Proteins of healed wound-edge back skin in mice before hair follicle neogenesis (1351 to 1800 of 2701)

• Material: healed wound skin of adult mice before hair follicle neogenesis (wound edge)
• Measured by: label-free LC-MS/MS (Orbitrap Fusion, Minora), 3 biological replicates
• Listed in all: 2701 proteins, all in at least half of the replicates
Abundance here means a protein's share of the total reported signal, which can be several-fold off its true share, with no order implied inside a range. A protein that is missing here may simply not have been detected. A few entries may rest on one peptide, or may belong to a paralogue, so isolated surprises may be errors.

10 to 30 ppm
• Acbd3 – Acyl-Coenzyme A binding domain containing 3, isoform CRA_b
• Acin1 – Apoptotic chromatin condensation inducer in the nucleus
• Acot2 – Acyl-coenzyme A thioesterase 2, mitochondrial
• Actl6a – Actin-like protein 6A
• Ada – Adenosine deaminase
• Adnp – Activity-dependent neuroprotector homeobox protein
• Adpgk – ADP-dependent glucokinase
• Adsl – Adenylosuccinate lyase
• Agt – Angiotensinogen
• Aldh3a2 – Aldehyde dehydrogenase
• Aldh7a1 – Alpha-aminoadipic semialdehyde dehydrogenase
• Ambp – Protein AMBP
• Ankfy1 – Rabankyrin-5
• Apeh – Acylamino-acid-releasing enzyme
• Appl1 – DCC-interacting protein 13-alpha
• Aqp3 – Aquaporin-3
• Arfgap2 – ADP-ribosylation factor GTPase-activating protein 2
• Arfgap3 – ADP-ribosylation factor GTPase-activating protein 3
• Atp1b3 – Sodium/potassium-transporting ATPase subunit beta-3
• Atp2b1 – Plasma membrane calcium-transporting ATPase 1
• Atp5mk – ATP synthase F(0) complex subunit k, mitochondrial
• Atp6v1c1 – V-type proton ATPase subunit C 1
• Atp6v1d – V-type proton ATPase subunit D
• Atp6v1f – V-type proton ATPase subunit F
• Atp6v1g1 – V-type proton ATPase subunit G 1
• Atp6v1h – V-type proton ATPase subunit H
• Atxn10 – Ataxin-10
• Bag3 – BAG family molecular chaperone regulator 3
• Banf1 – Barrier-to-autointegration factor
• Bcam – Basal cell adhesion molecule
• Bcat2 – Branched-chain-amino-acid aminotransferase, mitochondrial
• Bin1 – Myc box-dependent-interacting protein 1
• Brk1 – Protein BRICK1
• Bsg – Basigin
• C1qa – Complement C1q subcomponent subunit A
• C1qb – Complement C1q subcomponent subunit B
• C8a – Complement component C8 alpha chain
• Cars1 – Cysteine--tRNA ligase, cytoplasmic
• Casq2 – Calsequestrin
• Cavin3 – Caveolae-associated protein 3
• Cbr1 – Carbonyl reductase [NADPH] 1
• Ccdc191 – Coiled-coil domain-containing 191
• Cd248 – Endosialin
• Cd34 – Hematopoietic progenitor cell antigen CD34
• Cd36 – Platelet glycoprotein 4
• Cd47 – Leukocyte surface antigen CD47
• Cdh1 – Cadherin 1, isoform CRA_b
• Cdipt – CDP-diacylglycerol--inositol 3-phosphatidyltransferase
• Cdv3 – Protein CDV3
• Ces2g – Carboxylic ester hydrolase
• Chchd3 – MICOS complex subunit Mic19
• Chmp3 – Charged multivesicular body protein 3
• Cisd1 – CDGSH iron-sulfur domain-containing protein 1
• Clca3a2 – Chloride channel accessory 3A2
• Clip1 – CAP-Gly domain-containing linker protein 1
• Cnot1 – CCR4-NOT transcription complex subunit 1
• Cnpy4 – Protein canopy homolog 4
• Cntrl – Centriolin
• Col16a1 – Collagen alpha-1(XVI) chain
• Col5a2 – Collagen alpha-2(V) chain
• Commd2 – COMM domain-containing protein 2
• Cops2 – COP9 signalosome complex subunit 2
• Cops5 – COP9 signalosome complex subunit 5
• Copz2 – Coatomer subunit zeta-2
• Cpb2 – Carboxypeptidase B2
• Crabp2 – Cellular retinoic acid-binding protein 2
• Csnk2a1 – Casein kinase II subunit alpha
• Cul3 – Cullin-3
• Cul5 – Cullin-5
• Cuta – Protein CutA
• Cyp20a1 – Cytochrome P450 20A1
• Dazap1 – DAZ associated protein 1, isoform CRA_b
• Dcps – m7GpppX diphosphatase
• Ddx39a – ATP-dependent RNA helicase DDX39A
• Denr – Density-regulated protein
• Dhrs1 – Dehydrogenase/reductase SDR family member 1
• Dhrs7 – Dehydrogenase/reductase SDR family member 7
• Dnajb4 – DnaJ homolog subfamily B member 4
• Dnajc8 – DnaJ homolog subfamily C member 8
• Dnm1l – Dynamin-1-like protein
• Dpep1 – Dipeptidase 1
• Dpp4 – Dipeptidyl peptidase 4
• Dsg1b – Desmoglein-1-beta
• Dusp3 – Dual-specificity protein phosphatase 3
• Dync1i2 – Cytoplasmic dynein 1 intermediate chain 2
• Dynll1 – Dynein light chain 1, cytoplasmic
• Eea1 – Early endosome antigen 1
• Efemp1 – EGF-containing fibulin-like extracellular matrix protein 1
• Eif1ax – Eukaryotic translation initiation factor 1A, X-chromosomal
• Elmo1 – Engulfment and cell motility protein 1
• Emc1 – ER membrane protein complex subunit 1
• Emc2 – ER membrane protein complex subunit 2
• Emilin1 – EMILIN-1
• Epb41l3 – Band 4.1-like protein 3
• F12 – Coagulation factor XII
• Farp1 – FERM, ARHGEF and pleckstrin domain-containing protein 1
• Farsa – Phenylalanine--tRNA ligase alpha subunit
• Fau – Ubiquitin-like FUBI-ribosomal protein eS30 fusion protein
• Fermt3 – Fermitin family homolog 3
• Flii – Protein flightless-1 homolog
• Flot2 – Flotillin 2, isoform CRA_a
• Fndc1 – Fibronectin type III domain-containing 1
• Fxr1 – RNA-binding protein FXR1
• Gaa – Lysosomal alpha-glucosidase
• Gap43 – Neuromodulin
• Get3 – ATPase GET3
• Glb1 – Beta-galactosidase
• Gm20441 – Predicted gene 20441
• Gmps – GMP synthase [glutamine-hydrolyzing]
• Gng2 – Guanine nucleotide-binding protein G(I)/G(S)/G(O) subunit gamma-2
• Gnpda1 – Glucosamine-6-phosphate deaminase 1
• Gns – N-acetylglucosamine-6-sulfatase
• Golim4 – Golgi integral membrane protein 4
• Gorasp2 – Golgi reassembly-stacking protein 2
• Gspt1 – Eukaryotic peptide chain release factor GTP-binding subunit ERF3A
• Gstm5 – Glutathione S-transferase Mu 5
• Gusb – Beta-glucuronidase
• H2-Aa – H-2 class II histocompatibility antigen, A-B alpha chain
• H2ax – Histone H2AX
• Hcls1 – Hematopoietic lineage cell-specific protein
• Hgs – Hepatocyte growth factor-regulated tyrosine kinase substrate
• Hmgcs1 – Hydroxymethylglutaryl-CoA synthase, cytoplasmic
• Hmox1 – Heme oxygenase 1
• Hnrnpul1 – Heterogeneous nuclear ribonucleoprotein U-like protein 1
• Hook3 – Protein Hook homolog 3
• Hsd17b10 – 3-hydroxyacyl-CoA dehydrogenase type-2
• Hsd17b11 – Estradiol 17-beta-dehydrogenase 11
• Ifi205a – Interferon-activable protein 205-A
• Ighg2c – Immunoglobulin heavy constant gamma 2C
• Il1rn – Interleukin-1 receptor antagonist protein
• Ilf2 – Interleukin enhancer-binding factor 2
• Ipo4 – Importin-4
• Ipo7 – Importin-7
• Ipo9 – Importin-9
• Itgam – Integrin alpha-M
• Itgb4 – Integrin beta-4
• Itpa – Inosine triphosphate pyrophosphatase
• Kank2 – KN motif and ankyrin repeat domain-containing protein 2
• Kif1c – Kinesin-like protein KIF1C
• Klk6 – Kallikrein 6, isoform CRA_a
• Kpna3 – Importin subunit alpha-4
• Krt25 – Keratin, type I cytoskeletal 25
• Krt80 – Keratin, type II cytoskeletal 80
• Lama4 – Laminin subunit alpha-4
• Lbr – Delta(14)-sterol reductase LBR
• Ldb3 – LIM domain-binding protein 3
• Lgals9 – Galectin
• Lgalsl – Galectin-related protein
• Lims1 – LIM and senescent cell antigen-like-containing domain protein
• Lonp1 – Lon protease homolog, mitochondrial
• Lrg1 – Leucine-rich HEV glycoprotein
• Lrpprc – Leucine-rich PPR motif-containing protein, mitochondrial
• Lrrc17 – Leucine-rich repeat-containing protein 17
• Lrrc47 – Leucine-rich repeat-containing protein 47
• M6pr – Cation-dependent mannose-6-phosphate receptor
• Magohb – Mago nashi protein
• Mapk14 – Mitogen-activated protein kinase 14
• Mapk3 – Mitogen-activated protein kinase 3
• Mat2a – S-adenosylmethionine synthase isoform type-2
• Mat2b – Methionine adenosyltransferase 2 subunit beta
• Mb – Myoglobin
• Mcm2 – DNA replication licensing factor MCM2
• Me2 – NAD-dependent malic enzyme, mitochondrial
• Mob1b – MOB kinase activator 1B
• Mpo – Myeloperoxidase
• Msra – Mitochondrial peptide methionine sulfoxide reductase
• mt-Co3 – Cytochrome c oxidase subunit 3
• Mtap – S-methyl-5'-thioadenosine phosphorylase
• Mtdh – Protein LYRIC
• Mthfd1 – C-1-tetrahydrofolate synthase, cytoplasmic
• Mybpc1 – Myosin-binding protein C, slow-type
• Myef2 – Myelin expression factor 2
• Myh11 – Myosin-11
• Myl3 – Myosin light chain 3
• Myo1e – Unconventional myosin-Ie
• Nagk – N-acetyl-D-glucosamine kinase
• Nasp – Nuclear autoantigenic sperm protein
• Nckap1 – Nck-associated protein 1
• Ncstn – Nicastrin
• Ndufa10 – NADH dehydrogenase [ubiquinone] 1 alpha subcomplex subunit 10, mitochondrial
• Ndufb10 – NADH dehydrogenase [ubiquinone] 1 beta subcomplex subunit 10
• Ndufb3 – NADH dehydrogenase [ubiquinone] 1 beta subcomplex subunit 3
• Ndufb5 – NADH dehydrogenase [ubiquinone] 1 beta subcomplex subunit 5, mitochondrial
• Ndufs2 – NADH dehydrogenase [ubiquinone] iron-sulfur protein 2, mitochondrial
• Ndufs4 – NADH dehydrogenase [ubiquinone] iron-sulfur protein 4, mitochondrial
• Ndufv1 – NADH dehydrogenase [ubiquinone] flavoprotein 1, mitochondrial
• Nomo1 – BOS complex subunit NOMO1
• Nop58 – Nucleolar protein 58
• Npepl1 – Probable aminopeptidase NPEPL1
• Nrd1 – Nardilysin, N-arginine dibasic convertase, NRD convertase 1
• Nudt21 – Cleavage and polyadenylation specificity factor subunit 5
• Nup93 – Nuclear pore complex protein Nup93
• P3h4 – Endoplasmic reticulum protein SC65
• Pafah1b2 – Platelet-activating factor acetylhydrolase IB subunit alpha2
• Paip1 – Polyadenylate-binding protein-interacting protein 1
• Pbdc1 – Protein PBDC1
• Pck2 – Phosphoenolpyruvate carboxykinase
• Pdcd5 – Programmed cell death protein 5
• Pdhx – Pyruvate dehydrogenase protein X component, mitochondrial
• Pfdn2 – Prefoldin subunit 2
• Pfkl – ATP-dependent 6-phosphofructokinase, liver type
• Pgam2 – Phosphoglycerate mutase 2
• Pitpnb – Phosphatidylinositol transfer protein beta isoform
• Pkn1 – Serine/threonine-protein kinase N1
• Plcg2 – 1-phosphatidylinositol 4,5-bisphosphate phosphodiesterase gamma-2
• Pld3 – 5'-3' exonuclease PLD3
• Polr3f – DNA-directed RNA polymerase III subunit RPC6
• Ppp1r12c – Protein phosphatase 1 regulatory subunit 12C
• Prdx3 – Thioredoxin-dependent peroxide reductase, mitochondrial
• Prkar1a – cAMP-dependent protein kinase type I-alpha regulatory subunit
• Psmd14 – 26S proteasome non-ATPase regulatory subunit 14
• Psmd4 – 26S proteasome non-ATPase regulatory subunit 4
• Psmd8 – 26S proteasome non-ATPase regulatory subunit 8
• Ptp4a1 – Protein tyrosine phosphatase type IVA 1
• Ptpn11 – Tyrosine-protein phosphatase non-receptor type 11
• Pygl – Glycogen phosphorylase, liver form
• Rab31 – RAB31, member RAS oncogene family
• Rap1gds1 – Rap1 GTPase-GDP dissociation stimulator 1
• Rbbp7 – Histone-binding protein RBBP7
• Rbm39 – RNA-binding protein 39
• Rcc1 – Rcc1 protein
• Rexo2 – Oligoribonuclease, mitochondrial
• Rhoc – Rho-related GTP-binding protein RhoC
• Rigi – Antiviral innate immune response receptor RIG-I
• Scamp2 – Secretory carrier-associated membrane protein 2
• Sept10 – Septin-10
• Serpinb2 – Plasminogen activator inhibitor 2, macrophage
• Serpind1 – Heparin cofactor 2
• Sf3b5 – Splicing factor 3B subunit 5
• Sgsh – Heparan N-sulfatase
• Sgta – Small glutamine-rich tetratricopeptide repeat-containing protein alpha
• Sh3bp1 – SH3 domain-binding protein 1
• Sh3kbp1 – SH3 domain-containing kinase-binding protein 1
• Skic2 – Superkiller complex protein 2
• Slc25a12 – Electrogenic aspartate/glutamate antiporter SLC25A12, mitochondrial
• Slc25a24 – Mitochondrial adenyl nucleotide antiporter SLC25A24
• Smarcc2 – SWI/SNF complex subunit SMARCC2
• Snap23 – Synaptosomal-associated protein
• Snrnp70 – U1 small nuclear ribonucleoprotein 70 kDa
• Snrpa1 – U2 small nuclear ribonucleoprotein A'
• Sntb2 – Beta-2-syntrophin
• Snx9 – Sorting nexin-9
• Spag9 – C-Jun-amino-terminal kinase-interacting protein 4
• Spcs2 – Signal peptidase complex subunit 2
• Spink5 – Serine peptidase inhibitor, Kazal type 5
• Spr – Sepiapterin reductase
• Srp14 – Signal recognition particle 14 kDa protein
• Srp54 – Signal recognition particle subunit SRP54
• Srp72 – Signal recognition particle subunit SRP72
• Srsf10 – Serine/arginine-rich splicing factor 10
• Ssrp1 – FACT complex subunit SSRP1
• St8sia5 – Alpha-2,8-sialyltransferase 8E
• Sts – Steryl-sulfatase
• Stt3b – Dolichyl-diphosphooligosaccharide--protein glycosyltransferase subunit STT3B
• Stx7 – Syntaxin-7
• Svil – Supervillin
• Tapbp – Tapasin
• Tbcd – Tubulin-specific chaperone D
• Tbl2 – Transducin beta-like protein 2
• Tcea1 – Transcription elongation factor A protein 1
• Tgm2 – Protein-glutamine gamma-glutamyltransferase 2
• Timm50 – Mitochondrial import inner membrane translocase subunit TIM50
• Tln2 – Talin-2
• Tmed3 – Transmembrane emp24 domain-containing protein 3
• Tmed5 – Transmembrane emp24 domain-containing protein 5
• Tmem14c – Transmembrane protein 14C
• Tmx3 – Protein disulfide-isomerase TMX3
• Tom1 – Target of Myb protein 1
• Tomm34 – Mitochondrial import receptor subunit TOM34
• Tomm70 – Mitochondrial import receptor subunit TOM70
• Top1 – DNA topoisomerase 1
• Trip10 – Cdc42-interacting protein 4
• Tulp2 – Tubby-related protein 2
• Uba2 – SUMO-activating enzyme subunit 2
• Ubfd1 – Ubiquitin domain-containing protein UBFD1
• Ubqln1 – Ubiquilin-1
• Uqcr10 – Cytochrome b-c1 complex subunit 9
• Usp14 – Ubiquitin carboxyl-terminal hydrolase 14
• Usp9x – Ubiquitin carboxyl-terminal hydrolase 9X
• Vamp2 – Vesicle-associated membrane protein 2
• Vamp8 – Vesicle-associated membrane protein 8
• Vps26a – Vacuolar protein sorting-associated protein 26A
• Wasf2 – Actin-binding protein WASF2
• Zfand6 – AN1-type zinc finger protein 6

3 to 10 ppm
• Aaas – Aladin
• Abcd3 – ATP-binding cassette sub-family D member 3
• Acaca – Acetyl-CoA carboxylase 1
• Acsl5 – Long-chain-fatty-acid--CoA ligase 5
• Aimp2 – Aminoacyl tRNA synthase complex-interacting multifunctional protein 2
• Akr7a2 – Aflatoxin B1 aldehyde reductase member 2
• Aldh1l2 – Mitochondrial 10-formyltetrahydrofolate dehydrogenase
• Anp32a – Acidic leucine-rich nuclear phosphoprotein 32 family member A
• Aox4 – Aldehyde oxidase 4
• Ap3m1 – AP-3 complex subunit mu-1
• Apip – Methylthioribulose-1-phosphate dehydratase
• Apob – Apolipoprotein B-100
• Arhgap17 – Rho GTPase-activating protein 17
• Atg3 – Ubiquitin-like-conjugating enzyme ATG3
• Atp6v0a1 – V-type proton ATPase 116 kDa subunit a 1
• Azgp1 – Zinc-alpha-2-glycoprotein
• Bcl2l13 – Bcl-2-like protein 13
• Birc6 – Dual E2 ubiquitin-conjugating enzyme/E3 ubiquitin-protein ligase BIRC6
• Brox – BRO1 domain-containing protein BROX
• Bst2 – Bone marrow stromal antigen 2
• Cacybp – Calcyclin-binding protein
• Camk1 – Calcium/calmodulin-dependent protein kinase type 1
• Ccar2 – Cell cycle and apoptosis regulator protein 2
• Cdh13 – Cadherin-13
• Cdsn – Corneodesmosin
• Ces1d – Carboxylesterase 1D
• Cfl2 – Cofilin-2
• Chp1 – Calcineurin B homologous protein 1
• Cltb – Clathrin light chain B
• Cnp – 2',3'-cyclic-nucleotide 3'-phosphodiesterase
• Cops3 – COP9 signalosome complex subunit 3
• Coro7 – Coronin-7
• Cpox – Oxygen-dependent coproporphyrinogen-III oxidase, mitochondrial
• Cpt1a – Carnitine O-palmitoyltransferase 1, liver isoform
• Cpt2 – Carnitine O-palmitoyltransferase 2, mitochondrial
• Crk – Adapter molecule crk
• Csde1 – Cold shock domain-containing protein E1
• Csk – Tyrosine-protein kinase CSK
• Csnk1a1 – Casein kinase I isoform alpha
• Cst6 – Cystatin
• Ctss – Cathepsin S
• Cybb – NADPH oxidase 2
• Ddi2 – Protein DDI1 homolog 2
• Dhrs7b – Dehydrogenase/reductase SDR family member 7B
• Diaph1 – Protein diaphanous homolog 1
• Dnajb11 – DnaJ homolog subfamily B member 11
• Dnajc9 – DnaJ homolog subfamily C member 9
• Ech1 – Delta(3,5)-Delta(2,4)-dienoyl-CoA isomerase, mitochondrial
• Eci1 – Enoyl-CoA delta isomerase 1, mitochondrial
• Efemp2 – EGF-containing fibulin-like extracellular matrix protein 2
• Eif3m – Eukaryotic translation initiation factor 3 subunit M
• Eif4g2 – Eukaryotic translation initiation factor 4 gamma 2
• Eif5b – Eukaryotic translation initiation factor 5B
• Enoph1 – Enolase-phosphatase E1
• Eps8l1 – Epidermal growth factor receptor kinase substrate 8-like protein 1
• Ero1a – ERO1-like protein alpha
• Esyt2 – Extended synaptotagmin-2
• Faf2 – FAS-associated factor 2
• Fbl – rRNA 2'-O-methyltransferase fibrillarin
• Fcgrt – Fcgrt protein
• Flot1 – Flotillin-1
• Fmnl1 – Formin-like protein 1
• Fnta – Protein farnesyltransferase/geranylgeranyltransferase type-1 subunit alpha
• Fubp3 – Far upstream element (FUSE)-binding protein 3
• Fundc2 – FUN14 domain-containing protein 2
• Gbp2 – Guanylate-binding protein 2
• Gls – Glutaminase kidney isoform, mitochondrial
• Gltp – Glycolipid transfer protein
• Glul – Glutamine synthetase
• Gm20521 – Predicted gene 20521
• Gmfg – Glia maturation factor gamma
• Gnaq – Guanine nucleotide-binding protein G(q) subunit alpha
• Golga2 – Golgin subfamily A member 2
• Golph3 – Golgi phosphoprotein 3
• Gtpbp1 – GTP-binding protein 1
• Hexa – Beta-hexosaminidase subunit alpha
• Hnrnpdl – Heterogeneous nuclear ribonucleoprotein D-like
• Hnrnph2 – Heterogeneous nuclear ribonucleoprotein H2
• Hsd17b12 – Very-long-chain 3-oxoacyl-CoA reductase
• Hsdl2 – Hydroxysteroid dehydrogenase-like protein 2
• Idi1 – Isopentenyl-diphosphate Delta-isomerase 1
• Ifi204 – Interferon-activable protein 204
• Igkv2-109 – Immunoglobulin kappa variable 2-109
• Il36rn – Interleukin-36 receptor antagonist protein
• Isoc1 – Isochorismatase domain-containing protein 1
• Ivd – Isovaleryl-CoA dehydrogenase, mitochondrial
• Jpt2 – Jupiter microtubule associated homolog 2
• Klc1 – Kinesin light chain 1
• Klk13 – Glandular kallikrein KLK13
• Klk8 – Kallikrein-8
• L3hypdh – Trans-L-3-hydroxyproline dehydratase
• Lamtor1 – Ragulator complex protein LAMTOR1
• Lancl1 – Glutathione S-transferase LANCL1
• Lrrc14 – Leucine-rich repeat-containing protein 14
• Ly6g6c – Lymphocyte antigen 6 complex locus protein G6c
• Map7d1 – MAP7 domain-containing protein 1
• Mbnl1 – Muscleblind-like protein 1
• Mcu – Calcium uniporter protein, mitochondrial
• Mpi – Mannose-6-phosphate isomerase
• Mpp1 – 55 kDa erythrocyte membrane protein
• Mxra7 – Matrix-remodeling-associated protein 7
• Myg1 – MYG1 exonuclease
• Myl2 – Myosin regulatory light chain 2, ventricular/cardiac muscle isoform
• Myl4 – Myosin light chain 4
• Naa50 – N-alpha-acetyltransferase 50
• Ndufa2 – NADH dehydrogenase [ubiquinone] 1 alpha subcomplex subunit 2
• Ndufa9 – NADH dehydrogenase [ubiquinone] 1 alpha subcomplex subunit 9, mitochondrial
• Ndufc2 – NADH dehydrogenase [ubiquinone] 1 subunit C2
• Ndufs7 – NADH dehydrogenase [ubiquinone] iron-sulfur protein 7, mitochondrial
• Necap2 – Adaptin ear-binding coat-associated protein 2
• Nsun2 – RNA cytosine C(5)-methyltransferase NSUN2
• Nudt5 – ADP-sugar pyrophosphatase
• Nutf2 – Nuclear transport factor 2
• Olfr1507 – Olfactory receptor
• Pafah1b3 – Platelet-activating factor acetylhydrolase IB subunit alpha1
• Pdlim4 – PDZ and LIM domain protein 4
• Pfdn4 – Prefoldin subunit 4
• Phpt1 – 14 kDa phosphohistidine phosphatase
• Plekho2 – Pleckstrin homology domain-containing family O member 2
• Plpbp – Pyridoxal phosphate-binding protein
• Ppil1 – Peptidyl-prolyl cis-trans isomerase-like 1
• Prcp – Lysosomal Pro-X carboxypeptidase
• Prxl2b – Prostamide/prostaglandin F synthase
• Pspc1 – Paraspeckle component 1
• Pura – Transcriptional activator protein Pur-alpha
• Pygm – Glycogen phosphorylase, muscle form
• Rala – Ras-related protein Ral-A
• Ranbp2 – E3 SUMO-protein ligase RanBP2
• Rap1a – Ras-related protein Rap-1A
• Rap2c – Ras-related protein Rap-2c
• Rbp4 – Retinol-binding protein 4
• Sar1b – Small COPII coat GTPase SAR1B
• Scarb2 – Lysosome membrane protein 2
• Sec63 – Translocation protein SEC63 homolog
• Serpinb9 – Leukocyte elastase inhibitor
• Sf3a3 – Splicing factor 3A subunit 3
• Sf3b4 – Splicing factor 3B subunit 4
• Sfxn1 – Sideroflexin-1
• Slc16a1 – Monocarboxylate transporter 1
• Slc25a11 – Mitochondrial 2-oxoglutarate/malate carrier protein
• Slc4a10 – Sodium-driven chloride bicarbonate exchanger
• Smc3 – Structural maintenance of chromosomes protein 3
• Smg7 – Nonsense-mediated mRNA decay factor SMG7
• Snx7 – Sorting nexin-7
• Srrm1 – Serine/arginine repetitive matrix protein 1
• Srsf4 – Serine/arginine-rich-splicing factor 4
• Stom – Stomatin
• Supt16 – Suppressor of Ty 16
• Thbs1 – Thrombospondin-1
• Thbs4 – Thrombospondin-4
• Tm9sf2 – Transmembrane 9 superfamily member 2
• Tmed4 – Transmembrane emp24 domain-containing protein 4
• Tmem263 – Transmembrane protein 263
• Tmx1 – Thioredoxin-related transmembrane protein 1
• Tomm40 – Mitochondrial import receptor subunit TOM40 homolog
• Tpp1 – Tripeptidyl-peptidase 1
• Tsc22d1 – TSC22 domain family protein 1
• Tsg101 – Tumor susceptibility gene 101 protein
• Tsnax – Translin-associated protein X
• U2af1 – Splicing factor U2AF 35 kDa subunit
• Uba6 – Ubiquitin-like modifier-activating enzyme 6
• Vkorc1 – Vitamin K epoxide reductase complex subunit 1
• Vps26b – Vacuolar protein sorting-associated protein 26B
• Ythdf1 – YTH domain family 1, isoform CRA_a
• Zbtb43 – Zinc finger and BTB domain-containing protein 43
• Zswim9 – Uncharacterized protein ZSWIM9